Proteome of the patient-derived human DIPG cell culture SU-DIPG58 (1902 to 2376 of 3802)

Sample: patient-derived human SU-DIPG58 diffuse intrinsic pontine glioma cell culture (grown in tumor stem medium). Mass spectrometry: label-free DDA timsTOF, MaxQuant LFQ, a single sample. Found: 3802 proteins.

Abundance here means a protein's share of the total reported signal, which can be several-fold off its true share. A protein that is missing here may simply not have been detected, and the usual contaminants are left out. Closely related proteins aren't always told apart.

PRPF38B (Pre-mRNA-splicing factor 38B)	79 ppm
QSOX2 (Sulfhydryl oxidase 2)	79 ppm
GHITM (Growth hormone-inducible transmembrane protein)	79 ppm
DHX30 (ATP-dependent RNA helicase DHX30)	79 ppm
CUL1 (Cullin-1)	79 ppm
NDUFS6 (NADH dehydrogenase [ubiquinone] iron-sulfur protein 6, mitochondrial)	79 ppm
POLD1 (DNA polymerase delta catalytic subunit)	79 ppm
MRPL37 (Large ribosomal subunit protein mL37)	79 ppm
SOX5 (Transcription factor SOX-5)	79 ppm
VAMP3 (Vesicle-associated membrane protein 3)	78 ppm
CTR9 (RNA polymerase-associated protein CTR9 homolog)	78 ppm
TOR1A (Torsin-1A)	78 ppm
NUP50 (Nuclear pore complex protein Nup50)	78 ppm
COL4A2 (Collagen alpha-2(IV) chain)	78 ppm
NDUFA7 (NADH dehydrogenase [ubiquinone] 1 alpha subcomplex subunit 7)	78 ppm
SPTLC2 (Serine palmitoyltransferase 2)	78 ppm
FREM2 (FRAS1-related extracellular matrix protein 2)	78 ppm
GFUS (GDP-L-fucose synthase)	78 ppm
YARS2 (Tyrosine--tRNA ligase, mitochondrial)	78 ppm
TUSC3 (Dolichyl-diphosphooligosaccharide--protein glycosyltransferase subunit TUSC3)	78 ppm
MFF (Mitochondrial fission factor)	78 ppm
OSBPL8 (Oxysterol-binding protein-related protein 8)	78 ppm
WDR18 (WD repeat-containing protein 18)	78 ppm
NSF (Vesicle-fusing ATPase)	77 ppm
SDHC (Succinate dehydrogenase cytochrome b560 subunit, mitochondrial)	77 ppm
ACAP2 (Arf-GAP with coiled-coil, ANK repeat and PH domain-containing protein 2)	77 ppm
IFITM1/IFITM2/IFITM3 (Interferon-induced transmembrane protein 1)	77 ppm
MSH2 (DNA mismatch repair protein Msh2)	77 ppm
TCOF1 (Treacle protein)	77 ppm
SDR39U1 (Epimerase family protein SDR39U1)	77 ppm
TMEM205 (Transmembrane protein 205)	77 ppm
FNDC3B (Fibronectin type III domain-containing protein 3B)	77 ppm
GTF3C5 (General transcription factor 3C polypeptide 5)	77 ppm
PPP1R10 (Serine/threonine-protein phosphatase 1 regulatory subunit 10)	77 ppm
IDH3G (Isocitrate dehydrogenase [NAD] subunit gamma, mitochondrial)	77 ppm
CSTF3 (Cleavage stimulation factor subunit 3)	77 ppm
NCSTN (Nicastrin)	77 ppm
CDH2 (Cadherin-2)	76 ppm
NOLC1 (Nucleolar and coiled-body phosphoprotein 1)	76 ppm
CNTNAP1 (Contactin-associated protein 1)	76 ppm
MRPL23 (Large ribosomal subunit protein uL23m)	76 ppm
DHX38 (Pre-mRNA-splicing factor ATP-dependent RNA helicase PRP16)	76 ppm
RANBP3 (Ran-binding protein 3)	76 ppm
INTS13 (Integrator complex subunit 13)	76 ppm
LARP1 (La-related protein 1)	76 ppm
FKBP5 (Peptidyl-prolyl cis-trans isomerase FKBP5)	76 ppm
WDR5 (WD repeat-containing protein 5)	76 ppm
UNC119B (Protein unc-119 homolog B)	76 ppm
FHIT (Bis(5'-adenosyl)-triphosphatase)	76 ppm
PELP1 (Proline-, glutamic acid- and leucine-rich protein 1)	76 ppm
AUP1 (Lipid droplet-regulating VLDL assembly factor AUP1)	76 ppm
ADI1 (Acireductone dioxygenase)	75 ppm
NCAM1 (Neural cell adhesion molecule 1)	75 ppm
CHPF (Chondroitin sulfate synthase 2)	75 ppm
CA12 (Carbonic anhydrase 12)	75 ppm
SUGT1 (Protein SGT1 homolog)	75 ppm
MVP (Major vault protein)	75 ppm
PCCB (Propionyl-CoA carboxylase beta chain, mitochondrial)	75 ppm
EEA1 (Early endosome antigen 1)	75 ppm
BZW1 (eIF5-mimic protein 2)	75 ppm
CDK2 (Cyclin-dependent kinase 2)	75 ppm
DBNL (Drebrin-like protein)	75 ppm
ANXA7 (Annexin A7)	75 ppm
CHMP4B (Charged multivesicular body protein 4b)	75 ppm
NOP56 (Nucleolar protein 56)	75 ppm
ATP6AP2 (Renin receptor)	75 ppm
GLUL (Glutamine synthetase)	75 ppm
CHCHD2/CHCHD2P9 (Coiled-coil-helix-coiled-coil-helix domain-containing protein 2)	75 ppm
MRPL46 (Large ribosomal subunit protein mL46)	74 ppm
THRAP3 (Thyroid hormone receptor-associated protein 3)	74 ppm
TBCB (Tubulin-folding cofactor B)	74 ppm
NADK2 (NAD kinase 2, mitochondrial)	74 ppm
AGPAT1 (1-acyl-sn-glycerol-3-phosphate acyltransferase alpha)	74 ppm
RNPS1 (RNA-binding protein with serine-rich domain 1)	74 ppm
ABCB10 (ATP-binding cassette sub-family B member 10, mitochondrial)	74 ppm
ILK (Scaffold protein ILK)	74 ppm
SCRIB (Protein scribble homolog)	74 ppm
RPL36AL/RPL36A (Ribosomal protein eL42-like)	74 ppm
MAPK3 (Mitogen-activated protein kinase 3)	74 ppm
PPIL1 (Peptidyl-prolyl cis-trans isomerase-like 1)	74 ppm
DYNC1LI1 (Cytoplasmic dynein 1 light intermediate chain 1)	74 ppm
FBXO7 (F-box only protein 7)	74 ppm
ARPC5L (Actin-related protein 2/3 complex subunit 5-like protein)	74 ppm
APIP (Methylthioribulose-1-phosphate dehydratase)	73 ppm
CPS1 (Carbamoyl-phosphate synthase [ammonia], mitochondrial)	73 ppm
MRPL16 (Large ribosomal subunit protein uL16m)	73 ppm
MRPS16 (Small ribosomal subunit protein bS16m)	73 ppm
BAG2 (BAG family molecular chaperone regulator 2)	73 ppm
RMDN1 (Regulator of microtubule dynamics protein 1)	73 ppm
SRSF5 (Serine/arginine-rich splicing factor 5)	73 ppm
SGTA (Small glutamine-rich tetratricopeptide repeat-containing protein alpha)	73 ppm
SCAMP2 (Secretory carrier-associated membrane protein 2)	73 ppm
LUC7L3 (Luc7-like protein 3)	73 ppm
CARS2 (Probable cysteine--tRNA ligase, mitochondrial)	73 ppm
ASH2L (Set1/Ash2 histone methyltransferase complex subunit ASH2)	73 ppm
CUX1 (Homeobox protein cut-like 1)	72 ppm
UBE2M (NEDD8-conjugating enzyme Ubc12)	72 ppm
PIGT (GPI-anchor transamidase component PIGT)	72 ppm
CPSF3 (Cleavage and polyadenylation specificity factor subunit 3)	72 ppm
ENOPH1 (Enolase-phosphatase E1)	72 ppm
NUDCD1 (NudC domain-containing protein 1)	72 ppm
PXDN (Peroxidasin homolog)	72 ppm
SIAE (Sialate O-acetylesterase)	72 ppm
TMX3 (Protein disulfide-isomerase TMX3)	72 ppm
SRPRB (Signal recognition particle receptor subunit beta)	72 ppm
PPP1R1B (Protein phosphatase 1 regulatory subunit 1B)	72 ppm
PMVK (Phosphomevalonate kinase)	72 ppm
UTRN (Utrophin)	72 ppm
COPS7B (COP9 signalosome complex subunit 7b)	72 ppm
PGM3 (Phosphoacetylglucosamine mutase)	72 ppm
NUP37 (Nucleoporin Nup37)	72 ppm
RIDA (2-iminobutanoate/2-iminopropanoate deaminase)	72 ppm
DEGS1 (Sphingolipid delta(4)-desaturase DES1)	72 ppm
CYB5A (Cytochrome b5)	71 ppm
SNX2 (Sorting nexin-2)	71 ppm
PROCR (Endothelial protein C receptor)	71 ppm
PNN (Pinin)	71 ppm
HSDL1 (Inactive hydroxysteroid dehydrogenase-like protein 1)	71 ppm
GRB2 (Growth factor receptor-bound protein 2)	71 ppm
FAM120A (Constitutive coactivator of PPAR-gamma-like protein 1)	71 ppm
HSD17B7 (3-keto-steroid reductase/17-beta-hydroxysteroid dehydrogenase 7)	71 ppm
CRELD1 (Protein disulfide isomerase CRELD1)	71 ppm
MAP2K2 (Dual specificity mitogen-activated protein kinase kinase 2)	71 ppm
HSPA14 (Heat shock 70 kDa protein 14)	71 ppm
PMP2 (Myelin P2 protein)	71 ppm
RPA2 (Replication protein A 32 kDa subunit)	71 ppm
RTN4IP1 (NAD(P)H oxidoreductase RTN4IP1, mitochondrial)	71 ppm
YTHDF2 (YTH domain-containing family protein 2)	71 ppm
SCAF4 (SR-related and CTD-associated factor 4)	71 ppm
UBE2K (Ubiquitin-conjugating enzyme E2 K)	70 ppm
DCPS (m7GpppX diphosphatase)	70 ppm
ZKSCAN1 (Zinc finger protein with KRAB and SCAN domains 1)	70 ppm
PCOLCE2 (Procollagen C-endopeptidase enhancer 2)	70 ppm
PLAT (Tissue-type plasminogen activator)	70 ppm
MARCKS (Myristoylated alanine-rich C-kinase substrate)	70 ppm
QPRT (Nicotinate-nucleotide pyrophosphorylase [carboxylating])	70 ppm
SMC4 (Structural maintenance of chromosomes protein 4)	70 ppm
CDK6 (Cyclin-dependent kinase 6)	70 ppm
HIGD1A (HIG1 domain family member 1A, mitochondrial)	70 ppm
UTP20 (Small subunit processome component 20 homolog)	70 ppm
RAB2B (Ras-related protein Rab-2B)	70 ppm
POLR1C (DNA-directed RNA polymerases I and III subunit RPAC1)	70 ppm
TRMT2A (tRNA (uracil-5-)-methyltransferase homolog A)	70 ppm
NTPCR (Cancer-related nucleoside-triphosphatase)	70 ppm
SIN3A (Paired amphipathic helix protein Sin3a)	70 ppm
MRPS11 (Small ribosomal subunit protein uS11m)	70 ppm
SNCA (Alpha-synuclein)	70 ppm
MYEF2 (Myelin expression factor 2)	69 ppm
PSPH (Phosphoserine phosphatase)	69 ppm
MAGOHB/MAGOH (Protein mago nashi homolog 2)	69 ppm
SQOR (Sulfide:quinone oxidoreductase, mitochondrial)	69 ppm
FLAD1 (FAD synthase)	69 ppm
PTPN1 (Tyrosine-protein phosphatase non-receptor type 1)	69 ppm
TMX2 (Thioredoxin-related transmembrane protein 2)	69 ppm
CPSF1 (Cleavage and polyadenylation specificity factor subunit 1)	69 ppm
CPNE2 (Copine-2)	69 ppm
NDRG2 (Protein NDRG2)	69 ppm
MBD3 (Methyl-CpG-binding domain protein 3)	69 ppm
GAS7 (Growth arrest-specific protein 7)	69 ppm
PDE12 (2',5'-phosphodiesterase 12)	69 ppm
D2HGDH (D-2-hydroxyglutarate dehydrogenase, mitochondrial)	69 ppm
NT5DC1 (5'-nucleotidase domain-containing protein 1)	69 ppm
PRKAR2B (cAMP-dependent protein kinase type II-beta regulatory subunit)	69 ppm
MYL6B (Myosin light chain 6B)	68 ppm
PRRC1 (Protein PRRC1)	68 ppm
DYNLT1 (Dynein light chain Tctex-type 1)	68 ppm
BDH2 (Dehydrogenase/reductase SDR family member 6)	68 ppm
PTPN11 (Tyrosine-protein phosphatase non-receptor type 11)	68 ppm
NUP85 (Nuclear pore complex protein Nup85)	68 ppm
MRPL58 (Large ribosomal subunit protein mL62)	68 ppm
SMC1A (Structural maintenance of chromosomes protein 1A)	68 ppm
PAXX (Protein PAXX)	68 ppm
SELENOI (Ethanolaminephosphotransferase 1)	68 ppm
UBE2Z (Ubiquitin-conjugating enzyme E2 Z)	68 ppm
MDC1 (Mediator of DNA damage checkpoint protein 1)	67 ppm
MIX23 (Protein MIX23)	67 ppm
EMG1 (Ribosomal RNA small subunit methyltransferase NEP1)	67 ppm
THOC3 (THO complex subunit 3)	67 ppm
RAD50 (DNA repair protein RAD50)	67 ppm
APOO (MICOS complex subunit MIC26)	67 ppm
DPP3 (Dipeptidyl peptidase 3)	67 ppm
NOP10 (H/ACA ribonucleoprotein complex subunit 3)	67 ppm
UBA6 (Ubiquitin-like modifier-activating enzyme 6)	67 ppm
PHF5A (PHD finger-like domain-containing protein 5A)	67 ppm
ARF5 (ADP-ribosylation factor 5)	67 ppm
METAP1 (Methionine aminopeptidase 1)	67 ppm
SLC16A1 (Monocarboxylate transporter 1)	67 ppm
SLC25A40 (Mitochondrial glutathione transporter SLC25A40)	67 ppm
KPNA3 (Importin subunit alpha-4)	67 ppm
CTNND1 (Catenin delta-1)	67 ppm
PTN (Pleiotrophin)	66 ppm
PPP1R2/PPP1R2B (Protein phosphatase inhibitor 2)	66 ppm
RBX1 (E3 ubiquitin-protein ligase RBX1)	66 ppm
SEC23B (Protein transport protein Sec23B)	66 ppm
DAXX (Death domain-associated protein 6)	66 ppm
ARMCX3 (Armadillo repeat-containing X-linked protein 3)	66 ppm
SLC25A20 (Mitochondrial carnitine/acylcarnitine carrier protein)	66 ppm
ACAN (Aggrecan core protein)	66 ppm
ELP3 (Elongator complex protein 3)	66 ppm
PPOX (Protoporphyrinogen oxidase)	66 ppm
ILKAP (Integrin-linked kinase-associated serine/threonine phosphatase 2C)	66 ppm
GOLGA5 (Golgin subfamily A member 5)	66 ppm
SNTB1 (Beta-1-syntrophin)	66 ppm
PRKAA1 (5'-AMP-activated protein kinase catalytic subunit alpha-1)	66 ppm
SEC24D (Protein transport protein Sec24D)	66 ppm
PPP2R5D (Serine/threonine-protein phosphatase 2A 56 kDa regulatory subunit delta isoform)	66 ppm
SKIC3 (Superkiller complex protein 3)	65 ppm
GPX4 (Phospholipid hydroperoxide glutathione peroxidase GPX4)	65 ppm
HARS1 (Histidine--tRNA ligase, cytoplasmic)	65 ppm
PACSIN3 (Protein kinase C and casein kinase substrate in neurons protein 3)	65 ppm
FCGRT (IgG receptor FcRn large subunit p51)	65 ppm
SNTB2 (Beta-2-syntrophin)	65 ppm
TAGLN3 (Transgelin-3)	65 ppm
AP1B1 (AP-1 complex subunit beta-1)	65 ppm
MAIP1 (m-AAA protease-interacting protein 1, mitochondrial)	65 ppm
NUP88 (Nuclear pore complex protein Nup88)	65 ppm
SMC3 (Structural maintenance of chromosomes protein 3)	65 ppm
P3H3 (Prolyl 3-hydroxylase 3)	65 ppm
SH3GLB1 (Endophilin-B1)	65 ppm
PUM1 (Pumilio homolog 1)	65 ppm
ALDH16A1 (Aldehyde dehydrogenase family 16 member A1)	65 ppm
PPP1R8 (Nuclear inhibitor of protein phosphatase 1)	65 ppm
HDDC2 (5'-deoxynucleotidase HDDC2)	65 ppm
CERT1 (Ceramide transfer protein)	65 ppm
PPP6C (Serine/threonine-protein phosphatase 6 catalytic subunit)	65 ppm
TOLLIP (Toll-interacting protein)	65 ppm
FNDC3A (Fibronectin type-III domain-containing protein 3A)	65 ppm
SCD (Stearoyl-CoA desaturase)	65 ppm
TXNL1 (Thioredoxin-like protein 1)	65 ppm
ELMOD2 (ELMO domain-containing protein 2)	64 ppm
WASHC4 (WASH complex subunit 4)	64 ppm
C8orf82 (UPF0598 protein C8orf82)	64 ppm
BCAP29 (B-cell receptor-associated protein 29)	64 ppm
BUD31 (Protein BUD31 homolog)	64 ppm
ARHGAP17 (Rho GTPase-activating protein 17)	64 ppm
SEPTIN10 (Septin-10)	64 ppm
FAF1 (FAS-associated factor 1)	64 ppm
GTF2F2 (General transcription factor IIF subunit 2)	64 ppm
NEDD8 (Ubiquitin-like protein NEDD8)	64 ppm
PNKP (Bifunctional polynucleotide phosphatase/kinase)	64 ppm
NAT14 (Probable N-acetyltransferase 14)	64 ppm
MRPS23 (Small ribosomal subunit protein mS23)	64 ppm
ATP6AP1 (V-type proton ATPase subunit S1)	64 ppm
CA2 (Carbonic anhydrase 2)	64 ppm
MRPL13 (Large ribosomal subunit protein uL13m)	64 ppm
NUDT9 (ADP-ribose pyrophosphatase, mitochondrial)	64 ppm
RALA (Ras-related protein Ral-A)	64 ppm
ABAT (4-aminobutyrate aminotransferase, mitochondrial)	63 ppm
KANK1 (KN motif and ankyrin repeat domain-containing protein 1)	63 ppm
MMS19 (MMS19 nucleotide excision repair protein homolog)	63 ppm
PBK (Lymphokine-activated killer T-cell-originated protein kinase)	63 ppm
CAST (Calpastatin)	63 ppm
TMTC3 (Protein O-mannosyl-transferase TMTC3)	63 ppm
UBE3C (Ubiquitin-protein ligase E3C)	63 ppm
PPP1CC (Serine/threonine-protein phosphatase PP1-gamma catalytic subunit)	63 ppm
DCTN1 (Dynactin subunit 1)	63 ppm
CLN6 (Ceroid-lipofuscinosis neuronal protein 6)	63 ppm
CBFB (Core-binding factor subunit beta)	63 ppm
NCALD (Neurocalcin-delta)	63 ppm
UBE2O ((E3-independent) E2 ubiquitin-conjugating enzyme)	63 ppm
CHERP (Calcium homeostasis endoplasmic reticulum protein)	63 ppm
TEAD1/TEAD3 (Transcriptional enhancer factor TEF-1)	63 ppm
COPS6 (COP9 signalosome complex subunit 6)	63 ppm
ZNRF2 (E3 ubiquitin-protein ligase ZNRF2)	63 ppm
CNPY3 (Protein canopy homolog 3)	63 ppm
CDK11A (Cyclin-dependent kinase 11A)	62 ppm
AGFG1 (Arf-GAP domain and FG repeat-containing protein 1)	62 ppm
SF3B4 (Splicing factor 3B subunit 4)	62 ppm
NID1 (Nidogen-1)	62 ppm
WDR77 (Methylosome protein WDR77)	62 ppm
PDLIM1 (PDZ and LIM domain protein 1)	62 ppm
PLBD1 (Phospholipase B-like 1)	62 ppm
AIF1L (Allograft inflammatory factor 1-like)	62 ppm
UBA3 (NEDD8-activating enzyme E1 catalytic subunit)	62 ppm
ATP6V0C (V-type proton ATPase 16 kDa proteolipid subunit c)	62 ppm
PAF1 (RNA polymerase II-associated factor 1 homolog)	62 ppm
PDS5B (Sister chromatid cohesion protein PDS5 homolog B)	62 ppm
MRPL24 (Large ribosomal subunit protein uL24m)	62 ppm
BDH1 (D-beta-hydroxybutyrate dehydrogenase, mitochondrial)	62 ppm
GPR107 (Protein GPR107)	62 ppm
SNX5 (Sorting nexin-5)	62 ppm
CHTOP (Chromatin target of PRMT1 protein)	62 ppm
RGS10 (Regulator of G-protein signaling 10)	61 ppm
NPM3 (Nucleoplasmin-3)	61 ppm
SEC24B (Protein transport protein Sec24B)	61 ppm
NAPA (Alpha-soluble NSF attachment protein)	61 ppm
RBM17 (Splicing factor 45)	61 ppm
DDAH1 (N(G),N(G)-dimethylarginine dimethylaminohydrolase 1)	61 ppm
PTK7 (Inactive tyrosine-protein kinase 7)	61 ppm
HMGCS1 (Hydroxymethylglutaryl-CoA synthase, cytoplasmic)	61 ppm
PARS2 (Probable proline--tRNA ligase, mitochondrial)	61 ppm
CUL5 (Cullin-5)	61 ppm
GPD1L (Glycerol-3-phosphate dehydrogenase 1-like protein)	61 ppm
MRPS18A (Large ribosomal subunit protein mL66)	61 ppm
DDA1 (DET1- and DDB1-associated protein 1)	61 ppm
COQ5 (2-methoxy-6-polyprenyl-1,4-benzoquinol methylase, mitochondrial)	61 ppm
JAGN1 (Protein jagunal homolog 1)	61 ppm
TP53I3 (Quinone oxidoreductase PIG3)	61 ppm
UBE2H (Ubiquitin-conjugating enzyme E2 H)	61 ppm
HMCES (Abasic site processing protein HMCES)	61 ppm
RAB8B (Ras-related protein Rab-8B)	61 ppm
TWF1 (Twinfilin-1)	61 ppm
ADD1 (Alpha-adducin)	61 ppm
TXN2 (Thioredoxin, mitochondrial)	61 ppm
COCH (Cochlin)	61 ppm
TIA1 (Cytotoxic granule associated RNA binding protein TIA1)	61 ppm
NDUFS4 (NADH dehydrogenase [ubiquinone] iron-sulfur protein 4, mitochondrial)	61 ppm
GATM (Glycine amidinotransferase, mitochondrial)	60 ppm
DIP2B (Disco-interacting protein 2 homolog B)	60 ppm
GPKOW (G-patch domain and KOW motifs-containing protein)	60 ppm
GNL3 (Guanine nucleotide-binding protein-like 3)	60 ppm
MIPEP (Mitochondrial intermediate peptidase)	60 ppm
HSD17B8 ((3R)-3-hydroxyacyl-CoA dehydrogenase)	60 ppm
RHOT1 (Mitochondrial Rho GTPase 1)	60 ppm
G6PC3 (Glucose-6-phosphatase 3)	60 ppm
SLK (STE20-like serine/threonine-protein kinase)	60 ppm
VBP1 (Prefoldin subunit 3)	60 ppm
TMEM263 (Transmembrane protein 263)	60 ppm
WDFY1 (WD repeat and FYVE domain-containing protein 1)	60 ppm
PPIL3 (Peptidyl-prolyl cis-trans isomerase-like 3)	60 ppm
GIT1 (ARF GTPase-activating protein GIT1)	60 ppm
CAB39 (Calcium-binding protein 39)	60 ppm
LCLAT1 (Lysocardiolipin acyltransferase 1)	60 ppm
ENPP1 (Ectonucleotide pyrophosphatase/phosphodiesterase family member 1)	60 ppm
GMDS (GDP-mannose 4,6 dehydratase)	60 ppm
STK4 (Serine/threonine-protein kinase 4)	60 ppm
NELFA (Negative elongation factor A)	60 ppm
IFT27 (Intraflagellar transport protein 27 homolog)	59 ppm
HGS (Hepatocyte growth factor-regulated tyrosine kinase substrate)	59 ppm
TMEM11 (Transmembrane protein 11, mitochondrial)	59 ppm
SMPD1 (Sphingomyelin phosphodiesterase)	59 ppm
PTPRJ (Receptor-type tyrosine-protein phosphatase eta)	59 ppm
RAB13 (Ras-related protein Rab-13)	59 ppm
TMED3 (Transmembrane emp24 domain-containing protein 3)	59 ppm
PTPMT1 (Phosphatidylglycerophosphatase and protein-tyrosine phosphatase 1)	59 ppm
BRD4 (Bromodomain-containing protein 4)	59 ppm
YBX3 (Y-box-binding protein 3)	59 ppm
MAGED1 (Melanoma-associated antigen D1)	59 ppm
WNK1 (Serine/threonine-protein kinase WNK1)	59 ppm
NQO2 (Ribosyldihydronicotinamide dehydrogenase [quinone])	59 ppm
MAZ (Myc-associated zinc finger protein)	59 ppm
SLC4A7 (Sodium bicarbonate cotransporter 3)	58 ppm
NOP58 (Nucleolar protein 58)	58 ppm
PLRG1 (Pleiotropic regulator 1)	58 ppm
CTPS2 (CTP synthase 2)	58 ppm
RTF1 (RNA polymerase-associated protein RTF1 homolog)	58 ppm
NFKB1 (Nuclear factor NF-kappa-B p105 subunit)	58 ppm
SON (Protein SON)	58 ppm
OSGEPL1 (tRNA N6-adenosine threonylcarbamoyltransferase, mitochondrial)	58 ppm
ARL3 (ADP-ribosylation factor-like protein 3)	58 ppm
PPAN (Suppressor of SWI4 1 homolog)	58 ppm
EIF2B2 (Translation initiation factor eIF2B subunit beta)	58 ppm
NUDCD2 (NudC domain-containing protein 2)	58 ppm
CPSF2 (Cleavage and polyadenylation specificity factor subunit 2)	58 ppm
SNX3 (Sorting nexin-3)	58 ppm
TIMMDC1 (Complex I assembly factor TIMMDC1, mitochondrial)	58 ppm
CCS (Copper chaperone for superoxide dismutase)	58 ppm
SMAP (Small acidic protein)	58 ppm
XPNPEP3 (Xaa-Pro aminopeptidase 3)	58 ppm
EDC3 (Enhancer of mRNA-decapping protein 3)	57 ppm
LAMTOR2 (Ragulator complex protein LAMTOR2)	57 ppm
RXRG (Retinoic acid receptor RXR-gamma)	57 ppm
MRPL44 (Large ribosomal subunit protein mL44)	57 ppm
BCKDHA (2-oxoisovalerate dehydrogenase subunit alpha, mitochondrial)	57 ppm
CORO7 (Coronin-7)	57 ppm
CDK1 (Cyclin-dependent kinase 1)	57 ppm
MRPS18C (Small ribosomal subunit protein bS18m)	57 ppm
KLC1 (Kinesin light chain 1)	57 ppm
RNF2 (E3 ubiquitin-protein ligase RING2)	57 ppm
DGUOK (Deoxyguanosine kinase, mitochondrial)	57 ppm
PTPN23 (Tyrosine-protein phosphatase non-receptor type 23)	57 ppm
CCDC25 (Coiled-coil domain-containing protein 25)	57 ppm
NCAPD2 (Condensin complex subunit 1)	57 ppm
MCAT (Malonyl-CoA-acyl carrier protein transacylase, mitochondrial)	57 ppm
LRRC1 (Leucine-rich repeat-containing protein 1)	57 ppm
TWF2 (Twinfilin-2)	57 ppm
THOC2 (THO complex subunit 2)	57 ppm
GOSR1 (Golgi SNAP receptor complex member 1)	57 ppm
VPS45 (Vacuolar protein sorting-associated protein 45)	57 ppm
UFC1 (Ubiquitin-fold modifier-conjugating enzyme 1)	57 ppm
RAB31 (Ras-related protein Rab-31)	57 ppm
QRICH1 (Transcriptional regulator QRICH1)	57 ppm
CBR4 (3-oxoacyl-[acyl-carrier-protein] reductase)	57 ppm
RAP1GDS1 (Rap1 GTPase-GDP dissociation stimulator 1)	57 ppm
SNX12 (Sorting nexin-12)	56 ppm
VPS26A (Vacuolar protein sorting-associated protein 26A)	56 ppm
ARL2 (ADP-ribosylation factor-like protein 2)	56 ppm
MRPL51 (Large ribosomal subunit protein mL51)	56 ppm
STAT5B (Signal transducer and activator of transcription 5B)	56 ppm
PLP2 (Proteolipid protein 2)	56 ppm
MRPL50 (Large ribosomal subunit protein mL50)	56 ppm
DNAJB4 (DnaJ homolog subfamily B member 4)	56 ppm
VPS13C (Intermembrane lipid transfer protein VPS13C)	56 ppm
MRPL2 (Large ribosomal subunit protein uL2m)	56 ppm
MAN2A2 (Alpha-mannosidase 2x)	56 ppm
HTRA2 (Serine protease HTRA2, mitochondrial)	56 ppm
HSPA13 (Heat shock 70 kDa protein 13)	56 ppm
PQBP1 (Polyglutamine-binding protein 1)	56 ppm
GABPA (GA-binding protein alpha chain)	56 ppm
HEBP1 (Heme-binding protein 1)	56 ppm
STX12 (Syntaxin-12)	56 ppm
CHD1L (Chromodomain-helicase-DNA-binding protein 1-like)	56 ppm
EXOSC9 (Exosome complex component RRP45)	56 ppm
RAB4A (Ras-related protein Rab-4A)	56 ppm
SLC30A7 (Zinc transporter 7)	56 ppm
AP2S1 (AP-2 complex subunit sigma)	56 ppm
SRPX (Sushi repeat-containing protein SRPX)	56 ppm
CD2AP (CD2-associated protein)	55 ppm
WDR7 (WD repeat-containing protein 7)	55 ppm
MTREX (Exosome RNA helicase MTR4)	55 ppm
ANGPTL2 (Angiopoietin-related protein 2)	55 ppm
BCCIP (BRCA2 and CDKN1A-interacting protein)	55 ppm
AP3M1 (AP-3 complex subunit mu-1)	55 ppm
UQCC2 (Ubiquinol-cytochrome c reductase complex assembly factor 2)	55 ppm
MRPS15 (Small ribosomal subunit protein uS15m)	55 ppm
UBR4 (E3 ubiquitin-protein ligase UBR4)	55 ppm
NOP9 (Nucleolar protein 9)	55 ppm
CZIB (CXXC motif containing zinc binding protein)	55 ppm
CACNA2D1 (Voltage-dependent calcium channel subunit alpha-2/delta-1)	55 ppm
AGPAT5 (1-acyl-sn-glycerol-3-phosphate acyltransferase epsilon)	55 ppm
STK39 (STE20/SPS1-related proline-alanine-rich protein kinase)	55 ppm
YIPF3 (Protein YIPF3)	55 ppm
IKBIP (Inhibitor of nuclear factor kappa-B kinase-interacting protein)	55 ppm
PSMF1 (Proteasome inhibitor PI31 subunit)	55 ppm
UBE2R2 (Ubiquitin-conjugating enzyme E2 R2)	55 ppm
SCLY (Selenocysteine lyase)	55 ppm
TSR1 (Pre-rRNA-processing protein TSR1 homolog)	54 ppm
CCDC124 (Coiled-coil domain-containing protein 124)	54 ppm
SMARCC1 (SWI/SNF complex subunit SMARCC1)	54 ppm
RNASET2 (Ribonuclease T2)	54 ppm
RSU1 (Ras suppressor protein 1)	54 ppm
EPHB3 (Ephrin type-B receptor 3)	54 ppm
ECSIT (Evolutionarily conserved signaling intermediate in Toll pathway, mitochondrial)	54 ppm
SPART (Spartin)	54 ppm
UBXN1 (UBX domain-containing protein 1)	54 ppm
GMPPA (Mannose-1-phosphate guanylyltransferase regulatory subunit alpha)	54 ppm
RAB6C (Ras-related protein Rab-6C)	54 ppm
SPTLC1 (Serine palmitoyltransferase 1)	54 ppm
RPS6KA1 (Ribosomal protein S6 kinase alpha-1)	54 ppm
GATAD2A (Transcriptional repressor p66-alpha)	54 ppm
ATG3 (Ubiquitin-like-conjugating enzyme ATG3)	53 ppm
MRE11 (Double-strand break repair protein MRE11)	53 ppm
RAB24 (Ras-related protein Rab-24)	53 ppm
FMC1 (Protein FMC1 homolog)	53 ppm
CD276 (CD276 antigen)	53 ppm
COX5B (Cytochrome c oxidase subunit 5B, mitochondrial)	53 ppm
PNPO (Pyridoxine-5'-phosphate oxidase)	53 ppm
GLA (Alpha-galactosidase A)	53 ppm
MMAB (Corrinoid adenosyltransferase MMAB)	53 ppm
ZW10 (Centromere/kinetochore protein zw10 homolog)	53 ppm
POLR2B (DNA-directed RNA polymerase II subunit RPB2)	53 ppm
COA6 (Cytochrome c oxidase assembly factor 6 homolog)	53 ppm
U2SURP (U2 snRNP-associated SURP motif-containing protein)	53 ppm
GNA13 (Guanine nucleotide-binding protein subunit alpha-13)	53 ppm
ARFGAP1 (ADP-ribosylation factor GTPase-activating protein 1)	53 ppm
BAG5 (BAG family molecular chaperone regulator 5)	53 ppm
EML4 (Echinoderm microtubule-associated protein-like 4)	53 ppm
DNAJC19 (Mitochondrial import inner membrane translocase subunit TIM14)	53 ppm
ROBO1 (Roundabout homolog 1)	53 ppm
RIC8A (Chaperone Ric-8A)	52 ppm
SEH1L (Nucleoporin SEH1)	52 ppm
NT5DC3 (5'-nucleotidase domain-containing protein 3)	52 ppm
ASS1 (Argininosuccinate synthase)	52 ppm
ORC3 (Origin recognition complex subunit 3)	52 ppm
AGO2 (Protein argonaute-2)	52 ppm
TBC1D15 (TBC1 domain family member 15)	52 ppm
NCAPH (Condensin complex subunit 2)	52 ppm
MAN1B1 (Endoplasmic reticulum mannosyl-oligosaccharide 1,2-alpha-mannosidase)	52 ppm
FOXRED1 (FAD-dependent oxidoreductase domain-containing protein 1)	52 ppm
ZNF638 (Zinc finger protein 638)	52 ppm
GLIPR2 (Golgi-associated plant pathogenesis-related protein 1)	52 ppm
EHHADH (Peroxisomal bifunctional enzyme)	52 ppm
ATOX1 (Copper transport protein ATOX1)	52 ppm
MCMBP (Mini-chromosome maintenance complex-binding protein)	52 ppm
CSTF2 (Cleavage stimulation factor subunit 2)	52 ppm